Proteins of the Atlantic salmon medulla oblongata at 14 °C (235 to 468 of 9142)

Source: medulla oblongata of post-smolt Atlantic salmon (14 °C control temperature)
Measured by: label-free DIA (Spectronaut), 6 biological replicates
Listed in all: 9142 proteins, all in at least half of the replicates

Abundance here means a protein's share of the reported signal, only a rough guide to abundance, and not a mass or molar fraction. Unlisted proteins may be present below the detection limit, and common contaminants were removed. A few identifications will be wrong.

gene,description,share (ppm),found in
LOC106567272,Syntaxin-binding protein 1 isoform X1,480,6/6
hsp90,Heat shock protein 90-beta 1,470,6/6
dnm1,dynamin GTPase,470,6/6
LOC106591329,Aspartate aminotransferase,470,6/6
TCPA,T-complex protein 1 subunit alpha,470,6/6
LOC106610295,Endophilin-A1-like isoform X1,470,6/6
LOC106595881,Tetraspanin,460,6/6
uqcrc2,"Cytochrome b-c1 complex subunit 2, mitochondrial",460,6/6
LOC106571543,Hydroxymethylglutaryl-CoA synthase,460,6/6
LOC100380745,AP complex subunit beta,460,6/6
LOC106577905,ATP-dependent RNA helicase,460,6/6
cotl1,Coactosin-like protein,460,6/6
LOC106567206,small monomeric GTPase,460,6/6
LOC106599871,ADP-ribosylation factor,460,6/6
LOC106567641,Heat shock cognate 70 kDa protein-like,450,6/6
LOC106579285,Cytosolic non-specific dipeptidase-like,450,6/6
actc1,"Actin, alpha cardiac muscle 1",450,6/6
LOC106571649,Syntaxin-binding protein 6-like isoform X1,440,6/6
LOC106587747,Microtubule-associated protein 1A-like,440,6/6
LOC106565032,Copine-3-like isoform X1,440,6/6
LOC106586369,"60 kDa heat shock protein, mitochondrial",440,6/6
GRP75,"Stress-70 protein, mitochondrial",440,6/6
LOC106571588,Heat shock protein HSP 90-alpha 1-like,430,6/6
VATH,V-type proton ATPase subunit H,430,6/6
map1a,Microtubule-associated protein 1A isoform X1,430,6/6
LOC106575572,Sodium/potassium-transporting ATPase subunit alpha,430,6/6
AATC,Aspartate aminotransferase,430,6/6
LOC106584548,Dihydrolipoyl dehydrogenase,430,6/6
LOC106603157,Pyruvate carboxylase,430,6/6
NSF,Vesicle-fusing ATPase,420,6/6
LOC106565818,Ras-related protein Rab-7a,410,6/6
LOC106599584,Ras-related protein Rab-2A,410,6/6
gnb2l1,Guanine nucleotide binding protein (G protein) beta polypeptide 2-like 1,410,6/6
LOC106600497,ATP-sensitive inward rectifier potassium channel 10-like isoform X1,410,6/6
RTN4,Reticulon,410,6/6
LOC100380717,Heat shock 70 kDa protein 4 isoform X1,410,6/6
LOC106566973,"Keratin, type II cytoskeletal 8-like",410,6/6
LOC106587516,hexokinase,410,6/6
TCPB,T-complex protein 1 subunit beta,410,6/6
LOC106590467,Pyruvate dehydrogenase E1 component subunit alpha,400,6/6
PLST,Plasticin,400,6/6
LOC106587651,Transaldolase,400,6/6
DHSA,"Succinate dehydrogenase [ubiquinone] flavoprotein subunit, mitochondrial",400,6/6
LOC106611092,"Fumarate hydratase, mitochondrial",400,6/6
LOC106568505,Tubulin alpha chain,400,6/6
LOC106572957,Transketolase-like,400,6/6
LOC106603110,Neuronal migration protein doublecortin-like isoform X1,390,6/6
LOC106596517,"NADH-ubiquinone oxidoreductase 75 kDa subunit, mitochondrial-like",390,6/6
LOC106561706,Endoplasmin-like,390,6/6
LOC106572754,serine--tRNA ligase,390,6/6
LOC106567091,Tubulin alpha chain,390,6/6
syp,Synaptophysin isoform X1,380,6/6
LOC106598511,Reticulon,380,6/6
ARF1,ADP-ribosylation factor,380,6/6
LOC106583193,Guanine nucleotide-binding protein G(I) subunit alpha-2-like,380,6/6
LOC106565226,"Keratin, type II cytoskeletal 8-like",380,6/6
LOC106595636,Methylthioribose-1-phosphate isomerase,380,6/6
6PGD,"6-phosphogluconate dehydrogenase, decarboxylating",380,6/6
LOC106588414,Sodium/potassium-transporting ATPase subunit alpha,380,6/6
LOC106585487,Cytochrome c oxidase subunit,370,6/6
DYL1,Dynein light chain,370,6/6
NDUV1,"NADH dehydrogenase [ubiquinone] flavoprotein 1, mitochondrial",370,6/6
PPAC,Low molecular weight phosphotyrosine protein phosphatase,370,6/6
psat1,Phosphoserine aminotransferase,370,6/6
PDIA3,Protein disulfide-isomerase,370,6/6
H2AW,Core histone macro-H2A,370,6/6
LOC106603154,peptidylprolyl isomerase,370,6/6
LOC106568532,asparagine--tRNA ligase,360,6/6
GABT,"4-aminobutyrate aminotransferase, mitochondrial",360,6/6
LOC106598797,Profilin,360,6/6
SN25A,Multifunctional fusion protein,360,6/6
NDUB3,NADH dehydrogenase [ubiquinone] 1 beta subcomplex subunit 3,360,6/6
LOC106565329,Calcium-dependent secretion activator 1-like isoform X1,360,6/6
LOC106584187,Proteasome subunit alpha type,360,6/6
LOC106612194,Myelin proteolipid protein-like isoform X1,360,6/6
LOC106573080,Dynamin-1-like protein isoform X1,360,6/6
K2C8,"Keratin, type II cytoskeletal 8",350,6/6
LOC106579702,Uncharacterized protein isoform X2,350,6/6
LOC106607199,Multifunctional fusion protein,350,6/6
LOC106606732,"Cytochrome b-c1 complex subunit 2, mitochondrial-like",350,6/6
LOC106567502,Septin,350,6/6
LOC106575987,Copine-8 isoform X1,350,6/6
SH3L3,SH3 domain-binding glutamic acid-rich-like protein 3,350,6/6
LOC106567023,Isocitrate dehydrogenase,340,6/6
LOC106577599,Rap1 GTPase-GDP dissociation stimulator 1-like isoform X1,340,6/6
NDUBA,NADH dehydrogenase [ubiquinone] 1 beta subcomplex subunit 10,340,6/6
LOC106573070,"Phosphate carrier protein, mitochondrial",340,6/6
ATPK,"ATP synthase subunit f, mitochondrial",340,6/6
LOC106585566,Neurofilament light polypeptide-like isoform X1,340,6/6
rtn1,Reticulon,340,6/6
PRDX1,Peroxiredoxin-1,340,6/6
QCR8,Cytochrome b-c1 complex subunit 8,330,6/6
LOC106572602,Tubulin alpha chain,330,6/6
LOC106580202,oxoglutarate dehydrogenase (succinyl-transferring),330,6/6
LOC106567830,Tubulin polymerization-promoting protein family member 3-like,330,6/6
LOC106592593,Dynamin-2-like,330,6/6
auh,"Methylglutaconyl-CoA hydratase, mitochondrial",330,6/6
LOC100380727,Transketolase-like protein 2,330,6/6
LOC106605402,Uncharacterized protein LOC106605402,330,6/6
LOC100380661,Synaptophysin,330,6/6
ACTN1,Alpha-actinin-1,330,6/6
stip1,Stress-induced-phosphoprotein 1 (Hsp70/Hsp90-organizing),320,6/6
LOC106611459,"Alpha-1,4 glucan phosphorylase",320,6/6
LOC106589612,Fatty acid synthase,320,6/6
K6PP,ATP-dependent 6-phosphofructokinase,320,6/6
LOC106560477,"phosphoglucomutase (alpha-D-glucose-1,6-bisphosphate-dependent)",320,6/6
LOC106572481,Ubiquitin-conjugating enzyme E2 variant 1 isoform X1,320,6/6
LOC106596865,3-hydroxyisobutyrate dehydrogenase,320,6/6
LOC106569199,Glutamine synthetase,320,6/6
LOC100380691,Guanine nucleotide-binding protein G(I)/G(S)/G(T) subunit beta-2,320,6/6
LOC106610576,Thioredoxin,320,6/6
LOC106568761,UMP-CMP kinase,310,6/6
LOC106566022,Synaptotagmin,310,6/6
LOC106593394,Polyadenylate-binding protein,310,6/6
LOC106588656,Alpha-internexin-like isoform X1,310,6/6
G6PI,Glucose-6-phosphate isomerase,310,6/6
LOC106583348,Citrate synthase,310,6/6
LOC106587025,oxoglutarate dehydrogenase (succinyl-transferring),310,6/6
arpc1a,Actin-related protein 2/3 complex subunit,310,6/6
gtr3,"Solute carrier family 2, facilitated glucose transporter member 3 isoform X2",310,6/6
ahcy,Adenosylhomocysteinase,310,6/6
map1lc3a,Microtubule-associated protein 1 light chain 3 alpha,300,6/6
LOC106562968,Microtubule-associated protein 1B-like,300,6/6
M2OM,Mitochondrial 2-oxoglutarate/malate carrier protein,300,6/6
LOC106571954,Poly(RC)-binding protein 2 isoform X1,300,6/6
LOC106579140,V-type proton ATPase subunit C,300,6/6
LOC106570470,Calcium-binding mitochondrial carrier protein Aralar2-like,300,6/6
pbp,Phosphatidylethanolamine binding protein,300,6/6
me2,Malic enzyme,300,6/6
SYF1,Pre-mRNA-splicing factor SYF1,300,6/6
LOC106560820,Membrane-bound transcription factor site-1 protease-like isoform X1,300,6/6
LOC106606490,Heat shock 70 kDa protein 12A-like isoform X1,300,6/6
UCRI,"Cytochrome b-c1 complex subunit Rieske, mitochondrial",300,6/6
LOC106587500,Coatomer subunit beta-like,300,6/6
LOC106607719,Phytanoyl-CoA hydroxylase-interacting protein-like isoform X1,300,6/6
LOC100380652,Peptidase inhibitor 16,300,6/6
VISL1,Visinin-like protein 1,290,6/6
LOC106584129,Uncharacterized protein LOC106584129 isoform X1,290,6/6
OLA1,Obg-like ATPase 1,290,6/6
LOC106571745,Beta-soluble NSF attachment protein isoform X1,290,6/6
LOC106579888,Synapsin-1-like isoform X1,290,6/6
LOC106573600,Cold-inducible RNA-binding protein B-like isoform X1,290,6/6
LOC106612458,Serine/threonine-protein phosphatase 2A 65 kDa regulatory subunit A beta isoform,290,6/6
LOC106563059,Beta-centractin-like,290,6/6
cap1,Adenylyl cyclase-associated protein 1 isoform X1,290,6/6
LOC106587987,Secernin-2-like,290,6/6
AL7A1,aldehyde dehydrogenase (NAD(+)),280,6/6
NDUAA,"NADH dehydrogenase [ubiquinone] 1 alpha subcomplex subunit 10, mitochondrial",280,6/6
LOC106589748,Gamma-adducin-like,280,6/6
LOC106566662,Sarcolemmal membrane-associated protein-like isoform X1,280,6/6
QCR9,Complex III subunit 9,280,6/6
LOC106586211,D-3-phosphoglycerate dehydrogenase,280,6/6
LOC106583096,F-actin-capping protein subunit beta,280,6/6
LOC106588021,V-type proton ATPase subunit,280,6/6
LOC106569494,Calcium-binding mitochondrial carrier protein Aralar1-like,280,6/6
LOC106577544,Serine/threonine-protein phosphatase,280,6/6
LOC106591812,Galectin,280,6/6
synj1,phosphoinositide 5-phosphatase,280,6/6
LOC106580645,Probable glutamate receptor,270,6/6
LOC106582630,"Cytochrome c1, heme protein, mitochondrial-like",270,6/6
uba1,Ubiquitin-like modifier-activating enzyme 1,270,6/6
cct7,T-complex protein 1 subunit eta,270,6/6
LOC106574227,Uncharacterized protein C7orf57 homolog isoform X1,270,6/6
anxa6,Annexin,270,6/6
LOC106612827,T-complex protein 1 subunit zeta,270,6/6
ETFA,Electron transfer flavoprotein subunit alpha,270,6/6
LOC106586297,Methyltransferase DDB_G0268948 isoform X1,270,6/6
LOC106560589,Histidine-rich glycoprotein-like,270,6/6
CAZA1,F-actin-capping protein subunit alpha,270,6/6
UB2V1,Ubiquitin-conjugating enzyme E2 variant 1,270,6/6
LOC106597416,Heat shock 70 kDa protein 4L-like,270,6/6
LOC106571564,Tropomyosin beta chain isoform X2,270,6/6
LOC106565361,phosphopyruvate hydratase,260,6/6
LOC106611334,enoyl-CoA hydratase,260,6/6
LOC106575324,Radixin-like isoform X1,260,6/6
LOC106582376,Isocitrate dehydrogenase,260,6/6
LOC106612802,14-3-3 protein gamma-2-like,260,6/6
LOC106589908,Annexin,260,6/6
dj-1,protein deglycase,260,6/6
NT5D1,5-nucleotidase domain-containing protein 1,260,6/6
LOC106561671,"Phosphate carrier protein, mitochondrial",260,6/6
LOC106567833,Platelet-activating factor acetylhydrolase IB subunit beta-like isoform X1,260,6/6
LOC106566115,Rho GTPase-activating protein 40-like,260,3/6
mt-atp8,ATP synthase F(0) complex subunit 8,260,6/6
LOC106582685,Copine-5-like isoform X1,260,6/6
PSA4,Proteasome subunit alpha type,260,6/6
bin1,Myc box-dependent-interacting protein 1 isoform X1,250,6/6
LOC106605262,Septin,250,6/6
TCPD,T-complex protein 1 subunit delta,250,6/6
pdcd6ip,Programmed cell death 6-interacting protein isoform X1,250,6/6
LOC106586019,CB1 cannabinoid receptor-interacting protein 1,250,6/6
rtn10,Reticulon,250,6/6
LOC106567106,Rab GDP dissociation inhibitor,250,6/6
LOC106572983,V-type proton ATPase subunit S1-like isoform X1,250,6/6
H2A,Histone H2A,250,6/6
CD59,CD59 glycoprotein,250,6/6
LOC106585072,Aminopeptidase W07G4.4,250,6/6
LOC106573906,Ras-related protein Rab-3,250,6/6
LOC106563390,Vesicle-associated membrane protein 2-like,250,6/6
GMFB,Glia maturation factor,250,6/6
ALDR,Aldose reductase,250,6/6
LOC106588439,"Solute carrier family 2, facilitated glucose transporter member 1-like isoform X1",250,6/6
LOC106577574,Coronin,240,6/6
LOC106586816,Neuronal membrane glycoprotein M6-b-like isoform X1,240,6/6
LOC106562242,Purine nucleoside phosphorylase,240,6/6
LOC106567588,DNA-(apurinic or apyrimidinic site) lyase,240,6/6
WDR1,WD repeat-containing protein 1,240,6/6
TCPE,T-complex protein 1 subunit epsilon,240,6/6
g6pd,Glucose-6-phosphate 1-dehydrogenase,240,6/6
LOC106582469,Myelin-associated glycoprotein-like isoform X1,240,6/6
LOC100380855,Nicotinamide phosphoribosyltransferase,240,6/6
LOC106564541,Neuronal-specific septin-3-like,240,6/6
ITM2A,Integral membrane protein 2,240,6/6
LOC106563967,Acetyltransferase component of pyruvate dehydrogenase complex,240,6/6
LOC106611176,Proteasome subunit alpha type-6,240,6/6
tcp11l1,T-complex protein 11-like protein 1 isoform X1,240,6/6
IPYR,inorganic diphosphatase,240,6/6
fkbp4,peptidylprolyl isomerase,240,6/6
SODM,Superoxide dismutase,240,6/6
pp2bc,Serine/threonine-protein phosphatase,240,6/6
LOC106607032,40S ribosomal protein SA,240,6/6
LOC106577281,Uncharacterized protein LOC106577281,240,6/6
dync1h1,Cytoplasmic dynein 1 heavy chain 1 isoform X2,230,6/6
ran,GTP-binding nuclear protein Ran,230,6/6
LOC106599679,Beta-soluble NSF attachment protein-like isoform X1,230,6/6
glrx3,Glutaredoxin-3,230,6/6
ncam1,Neural cell adhesion molecule 1 isoform X1,230,6/6
ENOG,phosphopyruvate hydratase,230,6/6
EF1G,Elongation factor 1-gamma,230,6/6
MYL6,Myosin light polypeptide 6,230,6/6
sncg,Gamma-synuclein,230,6/6
psmc2,26S protease regulatory subunit 7,230,6/6
LOC106583506,Neurofascin-like isoform X1,230,6/6
TXD17,Thioredoxin domain-containing protein 17,230,6/6